Title: Eggerthella lenta Valencia supernatant after growth with 10 mM acetate versus none, 47.5 h

Eggerthella lenta strain Valencia, a human gut bacterium, was grown anaerobically in the defined medium EDM1 with 10 mM acetate or without added acetate, and supernatants were compared at 47.5 h. The study identifies acetate as a carbon source for E. lenta and arginine breakdown via citrulline to ornithine as a route to ATP. Carboxylic acids were quantified by targeted LC-MS after 3-nitrophenylhydrazine derivatization.

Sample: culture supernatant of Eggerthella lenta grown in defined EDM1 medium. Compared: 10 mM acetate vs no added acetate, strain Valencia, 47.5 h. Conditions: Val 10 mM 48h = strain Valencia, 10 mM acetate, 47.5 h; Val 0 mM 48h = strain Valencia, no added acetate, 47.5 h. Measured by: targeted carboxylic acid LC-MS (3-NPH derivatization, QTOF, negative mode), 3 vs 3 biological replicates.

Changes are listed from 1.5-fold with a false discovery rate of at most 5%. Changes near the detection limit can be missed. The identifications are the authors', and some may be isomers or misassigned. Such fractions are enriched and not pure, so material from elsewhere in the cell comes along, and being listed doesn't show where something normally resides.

Of 14 compounds compared, 4 were higher and 1 lower in “Val 10 mM 48h” than in “Val 0 mM 48h”.

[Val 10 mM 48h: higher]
• Acetic acid  6.7x
• Isobutyric acid  3.7x
• Ornithine  2x
• Citrulline  2x

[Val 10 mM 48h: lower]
• Arginine  1.7x

Acetic acid is higher largely because of the supplement. Lower arginine with higher citrulline, ornithine and isobutyric acid indicates more amino acid catabolism in cultures given acetate. Part of this may simply reflect more growth.